== 60S ribosomal protein L5 (NP_001107756.1) in Sus scrofa ==

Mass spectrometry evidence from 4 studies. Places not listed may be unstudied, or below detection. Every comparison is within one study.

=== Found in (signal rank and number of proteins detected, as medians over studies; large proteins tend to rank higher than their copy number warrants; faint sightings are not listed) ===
  muscle satellite cells [rank 150 of 2700 (1 study)]
  mandibular alveolar bone [rank 98 of 400 (1 study)]
  maxillary alveolar bone [rank 110 of 430 (1 study)]
  heart [rank 420 of 1700 (1 study)]
  skeletal muscle [rank 450 of 1800 (2 studies)]
  skeletal muscle (thigh) [rank 480 of 1700 (1 study)]
  skeletal muscle (upper arm) [rank 470 of 1600 (1 study)]
  biceps femoris muscle [rank 430 of 910 (1 study)]
  triceps brachii muscle [rank 440 of 950 (1 study)]

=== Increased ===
  skeletal muscle of domestic pigs | DMD exon 52 deletion vs wild type, 4 months old | 1.5-fold (n=4)